# mEFTu1 Elongation factor Tu in Drosophila melanogaster

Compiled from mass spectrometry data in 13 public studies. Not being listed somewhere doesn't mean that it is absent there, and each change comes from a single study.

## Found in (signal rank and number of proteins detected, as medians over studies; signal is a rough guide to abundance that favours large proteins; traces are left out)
flight muscle — #100 of 2200 (1 study)
head — #380 of 5100 (2 studies, 270 to 480)
whole body — #360 of 4300 (2 studies, 270 to 450)
prepupa — #680 of 6900 (1 study)
larva — #590 of 5100 (2 studies, 410 to 770)
midgut — #510 of 1400 (2 studies, 470 to 550)

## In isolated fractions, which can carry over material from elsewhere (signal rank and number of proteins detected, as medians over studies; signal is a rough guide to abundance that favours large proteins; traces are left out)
brain, mitochondria — #180 of 2000 (1 study)
Kc167 cells, nucleus — #450 of 3600 (1 study)

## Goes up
P. entomophila infection (6 h) vs uninfected — dissected guts of adult male Drosophila melanogaster — 1.6x (n=5)
P. entomophila infection (16 h) vs uninfected — dissected guts of adult male Drosophila melanogaster — 1.6x (n=5)
P. entomophila infection (16 h) vs uninfected — dissected guts of adult female Drosophila melanogaster — 2.2x (n=5)

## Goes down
salm knockdown vs wild type — indirect flight muscles of adult Drosophila melanogaster — 2.3x (n=2)

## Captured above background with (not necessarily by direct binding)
Golgi Mgat2-TurboID vs cytosolic V5-TurboID labeling — NeutrAvidin pull-downs of biotinylated proteins from fat body of Drosophila melanogaster larvae 6 h after wing imaginal disc ablation — 2.2x (n=3)

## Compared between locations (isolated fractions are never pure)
jump muscle vs flight muscle — Drosophila melanogaster — 5.8x lower (n=2)